Title: Proteins in mitochondria isolated from wild-type cultured human cells (rows 1–229 of 2759)

Mitochondria were isolated from unmodified cultured human cells and analysed by label-free proteomics. These cells served as the wild-type reference in a study of CLPB, a disaggregase of the mitochondrial intermembrane space whose mutations cause 3-methylglutaconic aciduria and neutropenia.

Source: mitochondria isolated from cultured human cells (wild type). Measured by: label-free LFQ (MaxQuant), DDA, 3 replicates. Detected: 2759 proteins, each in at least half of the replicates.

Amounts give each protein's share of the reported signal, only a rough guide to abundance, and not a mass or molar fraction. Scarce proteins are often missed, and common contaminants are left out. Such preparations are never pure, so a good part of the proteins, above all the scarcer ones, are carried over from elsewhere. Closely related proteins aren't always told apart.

  Histone H2A type 1-J (H2AC14/H2AC12/H2AJ/…)  2.6%, annotated in: nucleus and chromosome
  60 kDa heat shock protein, mitochondrial (HSPD1)  2.4%, annotated in: mitochondrion
  ATP synthase F(1) complex subunit beta, mitochondrial (ATP5F1B)  1.7%, annotated in: mitochondrion
  Stress-70 protein, mitochondrial (HSPA9)  1.4%, annotated in: mitochondrion and nucleus
  Pyruvate kinase PKM (PKM)  1.3%, annotated in: cytoplasm and nucleus
  Histone H2B type 1-L (H2BC13/H2BC14/H2BC15/…)  1.2%, annotated in: nucleus and chromosome
  Malate dehydrogenase, mitochondrial (MDH2)  1.1%, annotated in: mitochondrion
  ATP synthase F(1) complex subunit alpha, mitochondrial (ATP5F1A)  1.1%, annotated in: mitochondrion and cell membrane
  Actin, cytoplasmic 2 (ACTG1)  1%, annotated in: cytoplasm and cytoskeleton
  Glyceraldehyde-3-phosphate dehydrogenase (GAPDH)  0.94%, annotated in: cytoplasm and cytosol
  ADP/ATP translocase 2 (SLC25A5)  0.88%, annotated in: mitochondrion and membrane
  10 kDa heat shock protein, mitochondrial (HSPE1)  0.74%, annotated in: mitochondrion
  Elongation factor Tu, mitochondrial (TUFM)  0.73%, annotated in: mitochondrion
  Leucine-rich PPR motif-containing protein, mitochondrial (LRPPRC)  0.71%, annotated in: mitochondrion and nucleus
  Non-selective voltage-gated ion channel VDAC1 (VDAC1)  0.69%, annotated in: mitochondrion and cell membrane
  Elongation factor 1-alpha 1 (EEF1A1/EEF1A1P5)  0.68%, annotated in: cytoplasm and nucleus
  Histone H4 (H4C1)  0.67%, annotated in: nucleus and chromosome
  Endoplasmin (HSP90B1)  0.67%, annotated in: endoplasmic reticulum and sarcoplasmic reticulum lumen
  Prohibitin 1 (PHB1)  0.62%, annotated in: mitochondrion and nucleus
  Poly [ADP-ribose] polymerase 1 (PARP1)  0.61%, annotated in: chromosome and nucleus
  Histone H1.4 (H1-4)  0.59%, annotated in: nucleus and chromosome
  Serine hydroxymethyltransferase, mitochondrial (SHMT2)  0.58%, annotated in: mitochondrion and cytoplasm
  Heat shock 70 kDa protein 1A (HSPA1A/HSPA1B)  0.58%, annotated in: cytoplasm and nucleus
  Heterogeneous nuclear ribonucleoprotein A1 (HNRNPA1/HNRNPA1L2)  0.58%, annotated in: nucleus and cytoplasm
  Complement component 1 Q subcomponent-binding protein, mitochondrial (C1QBP)  0.55%, annotated in: mitochondrion and nucleus
  Alpha-actinin-4 (ACTN4)  0.55%, annotated in: nucleus and cytoplasm
  Sodium/potassium-transporting ATPase subunit alpha-1 (ATP1A1)  0.54%, annotated in: cell membrane and basolateral cell membrane
  Ornithine aminotransferase, mitochondrial (OAT)  0.53%, annotated in: mitochondrion
  Non-selective voltage-gated ion channel VDAC2 (VDAC2)  0.5%, annotated in: mitochondrion and membrane
  Aspartate aminotransferase, mitochondrial (GOT2)  0.48%, annotated in: mitochondrion and cell membrane
  Heterogeneous nuclear ribonucleoproteins A2/B1 (HNRNPA2B1)  0.47%, annotated in: nucleus and nucleoplasm
  Elongation factor 2 (EEF2)  0.47%, annotated in: cytoplasm and nucleus
  Citrate synthase, mitochondrial (CS)  0.46%, annotated in: mitochondrion
  Thioredoxin-dependent peroxide reductase, mitochondrial (PRDX3)  0.46%, annotated in: mitochondrion and cytoplasm
  Endoplasmic reticulum chaperone BiP (HSPA5)  0.46%, annotated in: endoplasmic reticulum and melanosome
  Heat shock protein 75 kDa, mitochondrial (TRAP1)  0.46%, annotated in: mitochondrion
  Protein disulfide-isomerase A3 (PDIA3)  0.44%, annotated in: endoplasmic reticulum and melanosome
  Spectrin alpha chain, non-erythrocytic 1 (SPTAN1)  0.43%, annotated in: cytoplasm and cytoskeleton
  Prohibitin-2 (PHB2)  0.42%, annotated in: mitochondrion and cytoplasm
  Cytoplasmic dynein 1 heavy chain 1 (DYNC1H1)  0.42%, annotated in: cytoplasm and cytoskeleton
  Fructose-bisphosphate aldolase A (ALDOA)  0.41%, annotated in: cytoplasm and myofibril
  Delta-1-pyrroline-5-carboxylate synthase (ALDH18A1)  0.4%, annotated in: mitochondrion
  Filamin-A (FLNA)  0.4%, annotated in: cytoplasm and cell cortex
  Ubiquitin-ribosomal protein eS31 fusion protein (RPS27A/UBA52/UBB/…)  0.4%, annotated in: cytoplasm and nucleus
  Calnexin (CANX)  0.39%, annotated in: endoplasmic reticulum and mitochondrion
  Succinate dehydrogenase [ubiquinone] flavoprotein subunit, mitochondrial (SDHA)  0.37%, annotated in: mitochondrion
  Heterogeneous nuclear ribonucleoprotein U (HNRNPU)  0.36%, annotated in: nucleus and chromosome
  Dihydrolipoyl dehydrogenase, mitochondrial (DLD)  0.36%, annotated in: mitochondrion and nucleus
  Alpha-enolase (ENO1)  0.35%, annotated in: cytoplasm and cell membrane
  Myosin-10 (MYH10)  0.35%, annotated in: cell projection and lamellipodium
  Tubulin beta-4B chain (TUBB4B)  0.34%, annotated in: cytoplasm and cytoskeleton
  Peptidyl-prolyl cis-trans isomerase A (PPIA)  0.34%, annotated in: cytoplasm and secreted
  High mobility group protein B1 (HMGB1/HMGB1P1)  0.33%, annotated in: nucleus and chromosome
  Tubulin alpha-1B chain (TUBA1B/TUBA4A)  0.33%, annotated in: cytoplasm and cytoskeleton
  Enoyl-CoA hydratase, mitochondrial (ECHS1)  0.32%, annotated in: mitochondrion
  Calreticulin (CALR)  0.31%, annotated in: endoplasmic reticulum and cytoplasm
  Protein disulfide-isomerase (P4HB)  0.31%, annotated in: endoplasmic reticulum and melanosome
  Peroxiredoxin-1 (PRDX1)  0.3%, annotated in: cytoplasm and melanosome
  Heat shock cognate 71 kDa protein (HSPA8)  0.3%, annotated in: cytoplasm and melanosome
  Solute carrier family 25 member 3 (SLC25A3)  0.29%, annotated in: mitochondrion
  Acetyl-CoA acetyltransferase, mitochondrial (ACAT1)  0.28%, annotated in: mitochondrion
  DNA-dependent protein kinase catalytic subunit (PRKDC)  0.27%, annotated in: nucleus and nucleolus
  Cytochrome c oxidase subunit 4 isoform 1, mitochondrial (COX4I1)  0.27%, annotated in: mitochondrion
  Myosin-9 (MYH9)  0.26%, annotated in: cytoplasm and cytoskeleton
  Vimentin (VIM)  0.25%, annotated in: cytoplasm and cytoskeleton
  Non-selective voltage-gated ion channel VDAC3 (VDAC3)  0.25%, annotated in: mitochondrion and membrane
  Glutamate dehydrogenase 1, mitochondrial (GLUD1/GLUD2)  0.25%, annotated in: mitochondrion and endoplasmic reticulum
  3-hydroxyacyl-CoA dehydrogenase type-2 (HSD17B10)  0.25%, annotated in: mitochondrion
  Annexin A2 (ANXA2/ANXA2P2)  0.25%, annotated in: secreted and extracellular space
  Heterogeneous nuclear ribonucleoproteins C1/C2 (HNRNPC)  0.25%, annotated in: nucleus
  Heterogeneous nuclear ribonucleoprotein K (HNRNPK)  0.25%, annotated in: cytoplasm and nucleus
  Matrin-3 (MATR3)  0.24%, annotated in: nucleus
  Trifunctional enzyme subunit alpha, mitochondrial (HADHA)  0.24%, annotated in: mitochondrion
  Sideroflexin-1 (SFXN1)  0.24%, annotated in: mitochondrion
  Spectrin beta chain, non-erythrocytic 1 (SPTBN1)  0.24%, annotated in: cytoplasm and cytoskeleton
  Moesin (MSN)  0.24%, annotated in: cell membrane and cytoplasm
  Heat shock protein HSP 90-beta (HSP90AB1)  0.24%, annotated in: cytoplasm and melanosome
  Electron transfer flavoprotein subunit alpha, mitochondrial (ETFA)  0.24%, annotated in: mitochondrion
  ATP synthase peripheral stalk subunit d, mitochondrial (ATP5PD)  0.24%, annotated in: mitochondrion
  Heterogeneous nuclear ribonucleoprotein H (HNRNPH1)  0.23%, annotated in: nucleus and nucleoplasm
  Adenylate kinase 2, mitochondrial (AK2)  0.23%, annotated in: mitochondrion
  Lon protease homolog, mitochondrial (LONP1)  0.22%, annotated in: mitochondrion
  Cytochrome b-c1 complex subunit 1, mitochondrial (UQCRC1)  0.21%, annotated in: mitochondrion
  MICOS complex subunit MIC60 (IMMT)  0.21%, annotated in: mitochondrion
  Heterogeneous nuclear ribonucleoprotein L (HNRNPL)  0.2%, annotated in: nucleus and nucleoplasm
  Heterogeneous nuclear ribonucleoprotein M (HNRNPM)  0.2%, annotated in: nucleus and nucleolus
  Leucine-rich repeat-containing protein 59 (LRRC59)  0.2%, annotated in: microsome membrane and endoplasmic reticulum
  ATP synthase F(1) complex subunit gamma, mitochondrial (ATP5F1C)  0.2%, annotated in: mitochondrion
  Apoptosis-inducing factor 1, mitochondrial (AIFM1)  0.2%, annotated in: mitochondrion and cytoplasm
  Lamin-B1 (LMNB1)  0.2%, annotated in: nucleus
  ATP-dependent RNA helicase A (DHX9)  0.19%, annotated in: nucleus and nucleoplasm
  Cytochrome b-c1 complex subunit 2, mitochondrial (UQCRC2)  0.19%, annotated in: mitochondrion
  Clathrin heavy chain 1 (CLTC)  0.19%, annotated in: cytoplasmic vesicle membrane and membrane
  Ras GTPase-activating-like protein IQGAP1 (IQGAP1)  0.19%, annotated in: cell membrane and nucleus
  ATPase family AAA domain-containing protein 3B (ATAD3B)  0.19%, annotated in: mitochondrion
  Heterogeneous nuclear ribonucleoprotein A3 (HNRNPA3)  0.19%, annotated in: nucleus
  L-lactate dehydrogenase B chain (LDHB)  0.18%, annotated in: cytoplasm and mitochondrion
  Fatty acid synthase (FASN)  0.18%, annotated in: cytoplasm and melanosome
  Aconitate hydratase, mitochondrial (ACO2)  0.18%, annotated in: mitochondrion
  Sarcoplasmic/endoplasmic reticulum calcium ATPase 2 (ATP2A2)  0.18%, annotated in: endoplasmic reticulum and sarcoplasmic reticulum membrane
  Cytochrome c oxidase subunit 5A, mitochondrial (COX5A)  0.17%, annotated in: mitochondrion
  Heat shock protein HSP 90-alpha (HSP90AA1)  0.17%, annotated in: nucleus and cytoplasm
  Peptidyl-prolyl cis-trans isomerase B (PPIB)  0.17%, annotated in: virion and endoplasmic reticulum
  Stomatin-like protein 2, mitochondrial (STOML2)  0.17%, annotated in: cell membrane and mitochondrion
  Dolichyl-diphosphooligosaccharide--protein glycosyltransferase subunit 1 (RPN1)  0.17%, annotated in: endoplasmic reticulum and melanosome
  Interleukin enhancer-binding factor 3 (ILF3)  0.17%, annotated in: nucleus and nucleolus
  Isocitrate dehydrogenase [NAD] subunit alpha, mitochondrial (IDH3A)  0.16%, annotated in: mitochondrion
  Aldehyde dehydrogenase, mitochondrial (ALDH2)  0.16%, annotated in: mitochondrion
  Core histone macro-H2A.1 (MACROH2A1)  0.16%, annotated in: nucleus and chromosome
  Isoleucine--tRNA ligase, mitochondrial (IARS2)  0.16%, annotated in: mitochondrion
  Peroxiredoxin-4 (PRDX4)  0.16%, annotated in: cytoplasm and endoplasmic reticulum
  Myosin light polypeptide 6 (MYL6)  0.16%
  Glutamine amidotransferase-like class 1 domain-containing protein 3, mitochondrial (GATD3)  0.16%, annotated in: mitochondrion
  Heterogeneous nuclear ribonucleoprotein R (HNRNPR)  0.15%, annotated in: nucleus and microsome
  Presequence protease, mitochondrial (PITRM1)  0.15%, annotated in: mitochondrion
  Large ribosomal subunit protein uL4 (RPL4)  0.15%, annotated in: cytoplasm
  Far upstream element-binding protein 2 (KHSRP)  0.15%, annotated in: nucleus and cytoplasm
  Single-stranded DNA-binding protein, mitochondrial (SSBP1)  0.15%, annotated in: mitochondrion
  ATP synthase peripheral stalk subunit OSCP, mitochondrial (ATP5PO)  0.15%, annotated in: mitochondrion
  Ezrin (EZR)  0.15%, annotated in: apical cell membrane and cell projection
  Protein disulfide-isomerase A4 (PDIA4)  0.14%, annotated in: endoplasmic reticulum and melanosome
  Basigin (BSG)  0.14%, annotated in: melanosome and cell membrane
  Glycerol kinase (GK/GK3)  0.14%, annotated in: mitochondrion and nucleus
  Electrogenic aspartate/glutamate antiporter SLC25A13, mitochondrial (SLC25A13)  0.14%, annotated in: mitochondrion
  Spliceosome RNA helicase DDX39B (DDX39B)  0.14%, annotated in: nucleus and cytoplasm
  Probable ATP-dependent RNA helicase DDX17 (DDX17)  0.14%, annotated in: nucleus and nucleolus
  Membrane-associated progesterone receptor component 1 (PGRMC1)  0.14%, annotated in: microsome membrane and smooth endoplasmic reticulum membrane
  Large ribosomal subunit protein bL12m (MRPL12)  0.14%, annotated in: mitochondrion
  Nuclear pore complex protein Nup205 (NUP205)  0.14%, annotated in: nucleus and nuclear pore complex
  T-complex protein 1 subunit beta (CCT2)  0.14%, annotated in: cytoplasm
  Monofunctional C1-tetrahydrofolate synthase, mitochondrial (MTHFD1L)  0.14%, annotated in: mitochondrion
  Electron transfer flavoprotein subunit beta (ETFB)  0.14%, annotated in: mitochondrion
  Alpha-galactosidase A (GLA)  0.14%, annotated in: lysosome
  3-ketoacyl-CoA thiolase, mitochondrial (ACAA2)  0.13%, annotated in: mitochondrion
  Cytoskeleton-associated protein 4 (CKAP4)  0.13%, annotated in: endoplasmic reticulum and cell membrane
  Tricarboxylate transport protein, mitochondrial (SLC25A1)  0.13%, annotated in: mitochondrion
  Cytochrome c1, heme protein, mitochondrial (CYC1)  0.13%, annotated in: mitochondrion
  Heterogeneous nuclear ribonucleoprotein D0 (HNRNPD)  0.13%, annotated in: nucleus and cytoplasm
  T-complex protein 1 subunit theta (CCT8)  0.13%, annotated in: cytoplasm and cytoskeleton
  Large ribosomal subunit protein eL6 (RPL6)  0.13%, annotated in: cytoplasm and cytosol
  Acylglycerol kinase, mitochondrial (AGK)  0.13%, annotated in: mitochondrion
  Mitochondrial import inner membrane translocase subunit TIM50 (TIMM50)  0.13%, annotated in: mitochondrion and nucleus
  14-3-3 protein epsilon (YWHAE)  0.13%, annotated in: nucleus and cytoplasm
  Proliferation marker protein Ki-67 (MKI67)  0.13%, annotated in: chromosome and nucleus
  ATP-dependent RNA helicase DHX30 (DHX30)  0.13%, annotated in: cytoplasm and mitochondrion
  NAD-dependent malic enzyme, mitochondrial (ME2)  0.13%, annotated in: mitochondrion
  Tubulin beta chain (TUBB)  0.13%, annotated in: cytoplasm and cytoskeleton
  Guanine nucleotide-binding protein G(I)/G(S)/G(T) subunit beta-1 (GNB1)  0.13%
  Protein disulfide-isomerase A6 (PDIA6)  0.13%, annotated in: endoplasmic reticulum and cell membrane
  Cytochrome c oxidase subunit 5B, mitochondrial (COX5B)  0.13%, annotated in: mitochondrion
  Creatine kinase B-type (CKB)  0.13%, annotated in: cytoplasm and cytosol
  NAD(P) transhydrogenase, mitochondrial (NNT)  0.13%, annotated in: mitochondrion
  Poly(rC)-binding protein 2 (PCBP2)  0.12%, annotated in: nucleus and cytoplasm
  SRA stem-loop-interacting RNA-binding protein, mitochondrial (SLIRP)  0.12%, annotated in: mitochondrion and nucleus
  Fumarate hydratase, mitochondrial (FH)  0.12%, annotated in: mitochondrion and cytoplasm
  Band 4.1-like protein 2 (EPB41L2)  0.12%, annotated in: cytoplasm and cytoskeleton
  DNA topoisomerase 2-alpha (TOP2A)  0.12%, annotated in: cytoplasm and nucleus
  Glucosidase 2 subunit beta (PRKCSH)  0.12%, annotated in: endoplasmic reticulum
  Mitochondrial import receptor subunit TOM40 homolog (TOMM40)  0.12%, annotated in: mitochondrion
  Mitochondrial-processing peptidase subunit alpha (PMPCA)  0.12%, annotated in: mitochondrion
  Splicing factor, proline- and glutamine-rich (SFPQ)  0.12%, annotated in: nucleus and cytoplasm
  Histone H2A type 1-A (H2AC1/H2AX)  0.12%, annotated in: nucleus and chromosome
  Importin subunit beta-1 (KPNB1)  0.12%, annotated in: cytoplasm and nucleus
  Lamina-associated polypeptide 2, isoform alpha (TMPO)  0.12%, annotated in: nucleus and chromosome
  Eukaryotic translation initiation factor 5A-1 (EIF5A/EIF5AL1/EIF5A2)  0.12%, annotated in: cytoplasm and nucleus
  Aspartate--tRNA ligase, mitochondrial (DARS2)  0.12%, annotated in: mitochondrion
  Thioredoxin domain-containing protein 5 (TXNDC5)  0.12%, annotated in: endoplasmic reticulum
  Beta-hexosaminidase subunit beta (HEXB)  0.12%, annotated in: lysosome and cytoplasmic vesicle
  ATP synthase peripheral stalk subunit b, mitochondrial (ATP5PB)  0.11%, annotated in: mitochondrion
  Very-long-chain enoyl-CoA reductase (TECR)  0.11%, annotated in: endoplasmic reticulum
  Sodium/potassium-transporting ATPase subunit beta-3 (ATP1B3)  0.11%, annotated in: apical cell membrane and basolateral cell membrane
  Insulin receptor substrate 4 (IRS4)  0.11%, annotated in: cell membrane
  Pyrroline-5-carboxylate reductase 2 (PYCR2)  0.11%, annotated in: cytoplasm and mitochondrion
  Trifunctional enzyme subunit beta, mitochondrial (HADHB)  0.11%, annotated in: mitochondrion and endoplasmic reticulum
  Serine/threonine-protein phosphatase PGAM5, mitochondrial (PGAM5)  0.11%, annotated in: mitochondrion
  Glucose-6-phosphate isomerase (GPI)  0.11%, annotated in: cytoplasm and secreted
  Pyruvate dehydrogenase E1 component subunit beta, mitochondrial (PDHB)  0.11%, annotated in: mitochondrion
  Isocitrate dehydrogenase [NAD] subunit beta, mitochondrial (IDH3B)  0.11%, annotated in: mitochondrion
  Nucleoside diphosphate kinase B (NME2)  0.11%, annotated in: cytoplasm and cell projection
  Peptidyl-prolyl cis-trans isomerase F, mitochondrial (PPIF)  0.11%, annotated in: mitochondrion
  Succinate--CoA ligase [ADP/GDP-forming] subunit alpha, mitochondrial (SUCLG1)  0.11%, annotated in: mitochondrion
  Prosaposin (PSAP)  0.11%, annotated in: lysosome and secreted
  Mitochondrial import receptor subunit TOM70 (TOMM70)  0.11%, annotated in: mitochondrion
  Poly(rC)-binding protein 1 (PCBP1)  0.11%, annotated in: nucleus and cytoplasm
  Delta(3,5)-Delta(2,4)-dienoyl-CoA isomerase, mitochondrial (ECH1)  0.11%, annotated in: mitochondrion and peroxisome
  Mitochondrial-processing peptidase subunit beta (PMPCB)  0.11%, annotated in: mitochondrion
  ATP synthase F(1) complex subunit delta, mitochondrial (ATP5F1D)  0.11%, annotated in: mitochondrion
  Neutral alpha-glucosidase AB (GANAB)  0.11%, annotated in: endoplasmic reticulum and Golgi
  Histone H3.2 (H3C15)  0.11%, annotated in: nucleus and chromosome
  Mitochondrial proton/calcium exchanger protein (LETM1)  0.11%, annotated in: mitochondrion
  High mobility group protein B2 (HMGB2)  0.11%, annotated in: nucleus and chromosome
  HLA class I histocompatibility antigen, A alpha chain (HLA-A)  0.11%, annotated in: cell membrane and endoplasmic reticulum
  T-complex protein 1 subunit delta (CCT4)  0.11%, annotated in: cytoplasm and melanosome
  Histone H2B type 2-E (H2BC21/H2BC3/H2BC17/…)  0.11%, annotated in: nucleus and chromosome
  Amino acid transporter heavy chain SLC3A2 (SLC3A2)  0.11%, annotated in: apical cell membrane and cell membrane
  Ras-related protein Rap-1b (RAP1B/RAP1BL)  0.1%, annotated in: cell membrane and cytoplasm
  Nucleolar RNA helicase 2 (DDX21)  0.1%, annotated in: nucleus and nucleolus
  Large ribosomal subunit protein uL1 (RPL10A)  0.1%, annotated in: cytoplasm
  Pyruvate dehydrogenase E1 component subunit alpha, somatic form, mitochondrial (PDHA1)  0.1%, annotated in: mitochondrion
  Neutral amino acid transporter B(0) (SLC1A5)  0.1%, annotated in: cell membrane and melanosome
  T-complex protein 1 subunit epsilon (CCT5)  0.1%, annotated in: cytoplasm and cytoskeleton
  C-1-tetrahydrofolate synthase, cytoplasmic (MTHFD1)  0.1%, annotated in: cytoplasm
  Peroxisomal multifunctional enzyme type 2 (HSD17B4)  0.1%, annotated in: peroxisome
  Bifunctional phosphoribosylaminoimidazole carboxylase/phosphoribosylaminoimidazole succinocarboxamide synthetase (PAICS)  0.1%
  NADH dehydrogenase [ubiquinone] iron-sulfur protein 2, mitochondrial (NDUFS2)  0.1%, annotated in: mitochondrion
  Polypyrimidine tract-binding protein 1 (PTBP1)  0.1%, annotated in: nucleus
  Transcription factor A, mitochondrial (TFAM)  0.1%, annotated in: mitochondrion
  Non-POU domain-containing octamer-binding protein (NONO)  0.1%, annotated in: nucleus and nucleolus
  NADH-cytochrome b5 reductase 3 (CYB5R3)  0.1%, annotated in: endoplasmic reticulum and mitochondrion
  NADH-ubiquinone oxidoreductase 75 kDa subunit, mitochondrial (NDUFS1)  0.1%, annotated in: mitochondrion
  Succinate dehydrogenase [ubiquinone] iron-sulfur subunit, mitochondrial (SDHB)  0.1%, annotated in: mitochondrion
  Heterogeneous nuclear ribonucleoprotein D-like (HNRNPDL)  0.1%, annotated in: nucleus and cytoplasm
  Large ribosomal subunit protein uL11 (RPL12)  0.099%, annotated in: cytoplasm
  Mitochondrial import inner membrane translocase subunit TIM44 (TIMM44)  0.097%, annotated in: mitochondrion
  MICOS complex subunit MIC19 (CHCHD3)  0.097%, annotated in: mitochondrion and cytoplasm
  Succinyl-CoA:3-ketoacid coenzyme A transferase 1, mitochondrial (OXCT1)  0.097%, annotated in: mitochondrion
  Staphylococcal nuclease domain-containing protein 1 (SND1)  0.096%, annotated in: cytoplasm and nucleus
  Creatine kinase U-type, mitochondrial (CKMT1A)  0.096%, annotated in: mitochondrion
  AP-2 complex subunit beta (AP2B1)  0.096%, annotated in: cell membrane and membrane
  Heterogeneous nuclear ribonucleoprotein A/B (HNRNPAB)  0.096%, annotated in: nucleus and cytoplasm
  Elongation factor 1-gamma (EEF1G)  0.095%
  Vesicle-associated membrane protein-associated protein A (VAPA)  0.095%, annotated in: endoplasmic reticulum and cell membrane
  Large ribosomal subunit protein eL8 (RPL7A)  0.094%, annotated in: cytoplasm
  Cofilin-1 (CFL1)  0.094%, annotated in: nucleus and cytoplasm
  Adenylate kinase 4, mitochondrial (AK4)  0.093%, annotated in: mitochondrion
  Superoxide dismutase [Mn], mitochondrial (SOD2)  0.093%, annotated in: mitochondrion
  Eukaryotic initiation factor 4A-I (EIF4A1)  0.092%, annotated in: cytoplasm and perinuclear region
  Hypoxia up-regulated protein 1 (HYOU1)  0.092%, annotated in: endoplasmic reticulum
  T-complex protein 1 subunit eta (CCT7)  0.091%, annotated in: cytoplasm

Mitochondrial matrix chaperones (HSPD1, HSPA9, HSPE1, TRAP1), ATP synthase subunits and TCA enzymes such as MDH2 and citrate synthase are among the most abundant proteins. Core histones, glycolytic enzymes, actin and ER chaperones also rank high, so the preparation is a crude mitochondrial fraction that carries nuclear, cytosolic and ER material.